## PE P-39:6

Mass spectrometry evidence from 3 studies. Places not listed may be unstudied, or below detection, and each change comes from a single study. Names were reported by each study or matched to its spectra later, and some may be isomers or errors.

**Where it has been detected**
• blood plasma (Homo sapiens) [2 studies]
• umbilical cord blood plasma (Homo sapiens) [1 study]
• cord blood plasma (Homo sapiens) [1 study]
• frontal cortex (Homo sapiens) [1 study]

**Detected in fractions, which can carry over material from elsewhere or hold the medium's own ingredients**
• frontal cortex, extracellular vesicles (Homo sapiens) [1 study]